**zgc:66101 Serine/threonine-protein kinase SIK3 homolog, Danio rerio**

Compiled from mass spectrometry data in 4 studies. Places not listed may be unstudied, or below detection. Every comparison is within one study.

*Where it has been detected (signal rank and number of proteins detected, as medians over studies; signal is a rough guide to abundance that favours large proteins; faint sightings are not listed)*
- larval trunk	#1400 of 6800 (1 study)
- retina	#930 of 1300 (1 study)
- embryo	#4100 of 7700 (1 study)
- PAC2 cells	#4200 of 6400 (1 study)